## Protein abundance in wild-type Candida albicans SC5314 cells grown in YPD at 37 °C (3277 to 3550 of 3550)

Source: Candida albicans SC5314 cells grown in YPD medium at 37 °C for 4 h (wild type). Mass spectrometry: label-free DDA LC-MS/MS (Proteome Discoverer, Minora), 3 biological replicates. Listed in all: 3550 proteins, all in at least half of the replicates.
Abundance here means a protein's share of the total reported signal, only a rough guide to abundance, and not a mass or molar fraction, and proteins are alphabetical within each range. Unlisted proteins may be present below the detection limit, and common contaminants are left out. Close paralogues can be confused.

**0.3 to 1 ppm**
Gene	Accession	Protein
ADA2	Q59WH0	Transcriptional adapter 2
APC1	A0A1D8PCA6	Anaphase-promoting complex subunit 1
APL1	A0A1D8PFU6	AP complex subunit beta
APS1	Q59KJ6	AP complex subunit sigma
AQY1	Q5A1Z4	Aqy1p
ARE2	Q59Z52	O-acyltransferase
ARP1	Q59QT2	Actin-related protein 1
ATG8	P0C075	Autophagy-related protein 8
AUR1	O13332	Inositol phosphorylceramide synthase
BNR1	Q5AAF4	Formin BNR1
CAALFM_C105180CA	A0A1D8PDI3	NADH dehydrogenase [ubiquinone] 1 beta subcomplex subunit 7
CAALFM_C502190CA	A0A1D8PND4	Mitochondrial 37S ribosomal protein YMR31
CAALFM_CR08520CA	A0A1D8PTR1	Uncharacterized protein
CaJ7_0474	A0A1D8PRH8	Mediator of RNA polymerase II transcription subunit 9
CaO19.10279	Q5AF43	SUN domain-containing protein
CaO19.10450	A0A1D8PCR2	Ubiquitin thioesterase OTU1
CaO19.10776	Q5A862	Uncharacterized protein
CaO19.11643	A0A1D8PL44	Uncharacterized protein
CaO19.12190	A0A1D8PEE2	Succinate dehydrogenase assembly factor 2, mitochondrial
CaO19.12360	Q5AP68	Uncharacterized protein
CaO19.1277	A0A1D8PMF0	Uncharacterized protein
CaO19.1318	Q59TL8	Uncharacterized protein
CaO19.13384	Q5ANE0	Ditrans,polycis-polyprenyl diphosphate synthase ((2E,6E)-farnesyldiphosphate specific)
CaO19.13405	Q5ANB9	Derlin
CaO19.13551	Q59RQ1	MICOS complex subunit MIC12
CaO19.13890	Q5AH01	MIND complex subunit
CaO19.14142	Q59RB0	Uncharacterized protein
CaO19.1543	A0A1D8PGK8	Transcriptional regulator
CaO19.1720	Q5AJ72	Putative ATPase
CaO19.1806	A0A1D8PSW5	Uncharacterized protein
CaO19.1982	Q5A1L3	CX9C domain-containing protein
CaO19.2048	Q5AD19	Uncharacterized protein
CaO19.2266	A0A1D8PHT8	Uncharacterized protein
CaO19.2476	A0A1D8PDM2	Protein ECM5
CaO19.2680	A0A1D8PLQ7	Phospholipid-transporting ATPase
CaO19.2826	Q5A217	Uncharacterized protein
CaO19.3019	A0A1D8PCY7	SsDNA-dependent ATPase
CaO19.3125	A0A1D8PMP5	Translin
CaO19.3148	A0A1D8PHT1	Uncharacterized protein
CaO19.3345	A0A1D8PCK0	SUMO ligase
CaO19.3360	A0A1D8PCJ6	Uncharacterized protein
CaO19.3411	A0A1D8PPQ5	Pyridoxal kinase
CaO19.3425	A0A1D8PPP6	RING-type domain-containing protein
CaO19.3471	A0A1D8PPV4	Uncharacterized protein
CaO19.372	A0A1D8PL00	Gamma-glutamylcyclotransferase
CaO19.3742	A0A1D8PS62	Uncharacterized protein
CaO19.3921	A0A1D8PNX1	Putative serine hydrolase
CaO19.4005	Q5AK15	Putative dephospho-CoA kinase
CaO19.4061	A0A1D8PDG2	DUF218 domain-containing protein
CaO19.4144	A0A1D8PN63	ABC1 domain-containing protein
CaO19.4350	A0A1D8PSJ8	Serine/threonine-protein phosphatase
CaO19.4370	A0A1D8PSK8	Domain of unknown function at the cortex 1 domain-containing protein
CaO19.438	A0A1D8PDJ2	Golgi pH regulator
CaO19.4494	A0A1D8PH51	Mannosyltransferase
CaO19.4642	Q5AMK4	Uncharacterized protein
CaO19.4793	Q5APH1	Translation machinery-associated protein 16
CaO19.4893	A0A1D8PES9	Uncharacterized protein
CaO19.4922	A0A1D8PFI0	Protein YIP
CaO19.5029	Q5AKU8	Modfp
CaO19.527	Q5A6M7	Uncharacterized protein
CaO19.5574	A0A1D8PQ13	Putative cysteine synthase
CaO19.5621	A0A1D8PQ52	PX domain-containing protein
CaO19.5722	A0A1D8PQ76	RNA polymerase I termination factor
CaO19.5813	A0A1D8PGQ5	Ubiquitin-like domain-containing protein
CaO19.5857	Q5ANP3	Endoplasmic reticulum junction formation protein lunapark
CaO19.5876	A0A1D8PJW6	Uncharacterized protein
CaO19.5897	Q5ANK4	zinc_ribbon_16 domain-containing protein
CaO19.6269	A0A1D8PDT1	Uncharacterized protein
CaO19.6348	A0A1D8PFI5	USP domain-containing protein
CaO19.6382	A0A1D8PTN6	ATP-binding cassette bilirubin transporter
CaO19.6544	A0A1D8PQX8	Protein phosphatase regulator
CaO19.658	A0A1D8PF47	Chromatin-modulating protein
CaO19.6608	A0A1D8PTZ7	DDE-1 domain-containing protein
CaO19.686	A0A1D8PPS7	Uncharacterized protein
CaO19.687	Q59W37	Uncharacterized protein
CaO19.7027	A0A1D8PQQ2	PSP1 C-terminal domain-containing protein
CaO19.7223	A0A1D8PFW1	Protein-lysine N-methyltransferase
CaO19.7316	A0A1D8PTW1	Phytanoyl-CoA dioxygenase domain-containing protein 1
CaO19.7468	A0A1D8PRT2	Uncharacterized protein
CaO19.7663	A0A1D8PUA7	Csm1 domain-containing protein
CaO19.7947	Q5AEF3	Uncharacterized protein
CaO19.811	A0A1D8PH25	Uncharacterized protein
CaO19.8254	Q59QN4	Very-long-chain (3R)-3-hydroxyacyl-CoA dehydratase
CaO19.8787	A0A1D8PPB9	Non-specific serine/threonine protein kinase
CaO19.8834	Q5A460	Protein FAF1
CaO19.8944	Q59YG2	Uncharacterized protein
CaO19.9303	A0A1D8PSU5	Putative peptidylprolyl isomerase
CAS5	Q5AMH6	Cell wall integrity transcriptional regulator CAS5
CDC16	A0A1D8PMB5	Anaphase promoting complex subunit
CHS3	A0A1D8PJ29	Chitin synthase
COX23	Q5A884	Cytochrome c oxidase-assembly factor COX23, mitochondrial
CRD1	A0A1D8PEI4	
CTA26	A0A1D8PUC0	Cta26p
CTF18	Q5A889	Ctf18p
CWC21	Q5AP89	Pre-mRNA-splicing factor CWC21
CWC26	Q5AL13	Pre-mRNA-splicing factor CWC26
CZF1	Q5A0W9	Zinc cluster transcription factor CZF1
DAO1	A0A1D8PD33	Dao1p
DML1	Q5A2W2	Protein DML1
DOP1	A0A1D8PNB4	Dopey_N domain-containing protein
DUR1	A0A1D8PDC6	Bifunctional urea carboxylase/allophanate hydrolase
EAF6	Q59QC2	Chromatin modification-related protein EAF6
EAF7	Q5A6Q7	Chromatin modification-related protein EAF7
ECM38	A0A1D8PC84	Gamma-glutamyltransferase
EFR3	Q5APG7	Protein EFR3
EMC9	A0A1D8PG01	Emc9p
ESC4	Q5ALY1	Esc4p
FGR15	Q5AD13	Filamentous growth regulator 15
FGR3	Q5A645	Fgr3p
FGR34	A0A1D8PU48	Fgr34p
FGR51	A0A1D8PH87	Fgr51p
FIP1	Q5AGC1	Pre-mRNA polyadenylation factor FIP1
FNX1	A0A1D8PLV7	MFS domain-containing protein
GCA2	A0A1D8PEW1	Glucoamylase 1
GPI12	A0A1D8PEU2	N-acetylglucosaminylphosphatidylinositol deacetylase
GRR1	A0A1D8PP13	SCF ubiquitin ligase complex subunit
GUF1	Q59P53	Translation factor GUF1, mitochondrial
GYP1	Q5A679	Oxidant-induced cell-cycle arrest protein 5
HAT1	Q59VF4	Histone acetyltransferase type B catalytic subunit
HGT2	Q59VZ0	Hgt2p
HIR1	Q5ACW8	Protein HIR1
HIR2	Q5AGM0	Protein HIR2
HOT1	A0A1D8PCG5	GCR1_C domain-containing protein
HRT1	A0A1D8PJL5	SCF ubiquitin ligase complex subunit
HSL1	Q5AG71	Serine/threonine-protein kinase HSL1
HST7	Q5A6T5	Serine/threonine-protein kinase STE7 homolog
IFM3	A0A1D8PI81	Ifm3p
IRA2	A0A1D8PFE8	Ras GTPase activating protein
KIP1	A0A1D8PT88	Kinesin-like protein
LAC1	A0A1D8PKA5	Lac1p
LAS17	A0A1D8PU03	Actin-binding protein
LSB5	A0A1D8PIJ4	VHS domain-containing protein
MCM21	A0A1D8PPT2	
MEA1	Q5ANI4	Mea1p
MMS21	A0A1D8PKF6	SUMO ligase
MSB1	A0A1D8PD52	Msb1p
MSI1	Q59ZD9	WD_REPEATS_REGION domain-containing protein
MSM1	A0A1D8PP08	Methionine--tRNA ligase
MSS11	Q59N20	Transcription activator MSS11
MSU1	A0A1D8PI61	Msu1p
NBP35	Q59MP1	Cytosolic Fe-S cluster assembly factor NBP35
NDC80	Q5A216	Probable kinetochore protein NDC80
NDE2	A0A1D8PQ66	
OAC1	A0A1D8PKE7	Mitochondrial thiamine pyrophosphate carrier 1
OLE2	A0A1D8PHT9	Acyl-CoA desaturase
OPT8	Q5A8H9	Opt8p
ORC5	Q59SM3	Origin recognition complex subunit 5
PAD1	A0A1D8PQ84	Flavin prenyltransferase PAD1, mitochondrial
PCL7	A0A1D8PDW6	Pcl7p
PDC2	A0A1D8PER5	Pdc2p
PEP8	A0A1D8PJS7	Retromer subunit
PEX2	Q59ZH3	Ubiquitin-protein ligase peroxin 2
PGA53	Q5AMJ5	GPI-anchored protein 53
PMT6	Q5A688	Dolichyl-phosphate-mannose--protein mannosyltransferase 6
POP7	A0A1D8PL39	Ribonuclease P
PPM2	Q5A931	tRNA wybutosine-synthesizing protein 4
PRM10	Q5AH11	Pheromone-regulated membrane protein 10
PSK2	A0A1D8PKQ6	Serine/threonine protein kinase
RAD9	A0A1D8PNH8	Chromatin-binding protein
RIC1	A0A1D8PCB4	Ric1p
RIM20	Q9UW12	pH-response regulator protein palA/RIM20
RLM1	A0A1D8PL95	Rlm1p
SCW11	A0A1D8PNW1	Putative glucan endo-1\3-beta-D-glucosidase
SDH1	Q5A2A1	Succinate dehydrogenase [ubiquinone] flavoprotein subunit, mitochondrial
SEH1	Q5A2S9	Seh1p
SEN2	Q5AF73	tRNA-splicing endonuclease subunit Sen2
SEO11	Q59MT5	Transporter SEO1
SGF11	Q5A4H4	SAGA-associated factor 11
SIP3	A0A1D8PD21	Uncharacterized protein
SKS1	Q59VY9	Putative serine/threonine protein kinase
SLN1	Q5A872	Histidine protein kinase SLN1
SNF8	Q59N31	Vacuolar-sorting protein SNF8
SNG4	A0A1D8PRC1	Sng4p
SNP1	A0A1D8PHF1	U1 snRNP complex subunit
SNT1	A0A1D8PFD3	Snt1p
SPC97	Q59PZ2	Spindle pole body component
SPO7	Q59T32	Nem1-Spo7 phosphatase regulatory subunit
SPT10	A0A1D8PTE9	Spt10p
SPT20	Q5A2B9	Transcription factor SPT20
SQS1	Q59UG4	Protein SQS1
SSL1	A0A1D8PGC3	General transcription and DNA repair factor IIH
SUV3	Q59TB2	ATP-dependent RNA helicase SUV3, mitochondrial
SWD2	Q59PV3	WD-repeat containing protein
TFB2	Q59M53	RNA polymerase II transcription factor B subunit 2
TIS11	Q5A5R5	
TPO4	A0A1D8PSL9	Tpo4p
TRM2	A0A1D8PCG3	tRNA (uracil(54)-C(5))-methyltransferase
TRS33	Q5AH42	Trs33p
TVP23	Q5APA2	Golgi apparatus membrane protein TVP23
URO99	Q5ACV3	Uricase
VMA22	A0A1D8PU20	Vacuolar ATPase assembly protein VMA22
VPS11	A0A1D8PMF6	E3 ubiquitin-protein ligase PEP5
VPS181	A0A1D8PQ14	Tethering complex subunit
VPS33	Q59MF4	Tethering complex ATP-binding subunit
VPS72	A0A1D8PPR9	YL1_C domain-containing protein
WOR3	Q5A6T8	White-opaque regulator 3
WSC3	A0A1D8PJZ5	
XDJ1	Q5A4Z2	Uncharacterized protein
YCK22	A0A1D8PI35	Casein kinase
YOS9	Q5ACR4	Protein OS-9 homolog

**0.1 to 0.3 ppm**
Gene	Protein id	Name
ABD1	Q5ADX5	mRNA cap guanine-N(7) methyltransferase
APM4	Q5A2L1	Apm4p
ATG18	Q5ABA6	Autophagy-related protein 18
ATP9	Q9B8D5	ATP synthase subunit 9, mitochondrial
BAS1	Q59T43	Uncharacterized protein
BRN1	A0A1D8PMC8	Condensin complex subunit 2
CAALFM_C111320CA	A0A1D8PF49	Uncharacterized protein
CAALFM_C406290WA	A0A1D8PMJ7	Chromatin DNA-binding EKC/KEOPS complex subunit
CaJ7_0315	Q5A594	Chitin synthase
CaJ7_0464	A0A1D8PRI1	Type I HSP40 co-chaperone
CaO19.10909	Q5A4N6	Formate/nitrite transporter
CaO19.1172	A0A1D8PF54	Phosphate transporter
CaO19.12177	Q5AME0	[PSI+] induction protein 2
CaO19.1576	A0A1D8PGM1	Uncharacterized protein
CaO19.1841	A0A1D8PTC7	Kinetochore protein Sos7 coiled-coil domain-containing protein
CaO19.1881	A0A1D8PHX1	Lysophospholipid acyltransferase
CaO19.1938	A0A1D8PN50	U1 small nuclear ribonucleoprotein component SNU71
CaO19.2051	A0A1D8PG77	C2H2-type domain-containing protein
CaO19.3569	A0A1D8PHD9	DUF4050 domain-containing protein
CaO19.4369	A0A1D8PSJ5	Uncharacterized protein
CaO19.4446	Q59WC3	Ammonium transporter AmtB-like domain-containing protein
CaO19.5026	Q5AKV1	C2H2-type domain-containing protein
CaO19.5043	A0A1D8PLX7	Uncharacterized protein
CaO19.5605	A0A1D8PQ35	Arrestin_C domain-containing protein
CaO19.5680	A0A1D8PMV1	Usp domain-containing protein
CaO19.5688	A0A1D8PMU4	Uncharacterized protein
CaO19.5692	A0A1D8PMT3	Anaphase-promoting complex subunit 4
CaO19.606	A0A1D8PTL4	Uncharacterized protein
CaO19.6266	A0A1D8PDU6	Uncharacterized protein
CaO19.6342	A0A1D8PFJ7	MFAP1 domain-containing protein
CaO19.6667	A0A1D8PNP8	SAP30_Sin3_bdg domain-containing protein
CaO19.6753	A0A1D8PKR8	RING-type domain-containing protein
CaO19.7457	A0A1D8PKI9	Uncharacterized protein
CaO19.7798	Q59LU6	Triglyceride lipase
CaO19.934	Q5A512	Uncharacterized protein
CUE1	Q59NY7	Coupling of ubiquitin conjugation to ER degradation protein 1
ESS1	Q59KZ2	Peptidyl-prolyl cis-trans isomerase
FLC3	A0A1D8PI48	Flc3p
GPI7	Q8TGB2	GPI ethanolamine phosphate transferase 2
HER2	Q5AK64	Glutamyl-tRNA(Gln) amidotransferase subunit A, mitochondrial
HPR5	Q5AND3	DNA helicase
LRG1	A0A1D8PRQ6	Lrg1p
LRP1	A0A1D8PE95	Exosome complex protein
MCD1	A0A1D8PU88	Kleisin alpha
MGA2	A0A1D8PIM6	Protein phosphatase
MNN12	Q5APQ8	Putative alpha-1,3-mannosyltransferase MNN12
MNR2	Q59UQ3	Putative Mg(2+) transporter
NGL2	A0A1D8PPY5	RNA exonuclease
NUT2	Q5A3K2	Mediator of RNA polymerase II transcription subunit 10
PKH2	Q5A3P6	Serine/threonine-protein kinase PKH2
POP1	A0A1D8PSF2	Ribonuclease P/MRP protein subunit
POX105	A0A1D8PQ67	Acyl-coenzyme A oxidase
PRP8	Q5A322	U4/U6-U5 snRNP complex subunit
RCH1	Q59UQ7	Solute carrier RCH1
REP1	A0A1D8PRN4	Rep1p
RMP1	A0A1D8PFN8	Rmp1p
SAP62	Q5APP1	U1-type domain-containing protein
SLT11	Q5A5N5	Pre-mRNA-splicing factor SLT11
SPC25	Q59PT6	Probable kinetochore protein SPC25
UBP16	A0A1D8PCM4	Putative ubiquitin-specific protease
VID24	A0A1D8PKI1	Glucose-induced degradation complex subunit
YUH1	A0A1D8PDR9	Ubiquitin carboxyl-terminal hydrolase

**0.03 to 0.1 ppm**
Gene	Accession	Description
ASA1	Q5ABV4	ASTRA-associated protein 1
BET1	A0A1D8PIH1	t-SNARE coiled-coil homology domain-containing protein
CAALFM_C205480CA	A0A1D8PHE3	Cx9C motif-containing protein 4, mitochondrial
CaO19.1075	A0A1D8PQC7	Uncharacterized protein
CaO19.13590	A0A1D8PDZ8	Major facilitator superfamily (MFS) profile domain-containing protein
CaO19.352	A0A1D8PJQ8	PCI domain-containing protein
CaO19.4106	Q59X25	Putative polyadenylation protein
CaO19.7556	A0A1D8PU35	Uncharacterized protein
MED3	A0A1D8PMH1	Med3p
SSK1	Q5AKU6	Oxidative stress response two-component system protein SSK1

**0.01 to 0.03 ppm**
Symbol	Accession	Protein
NRG1	Q5A0E5	Transcriptional regulator NRG1

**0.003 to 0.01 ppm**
Gene name	Accession	Protein name
RIS1	A0A1D8PL46	Translocase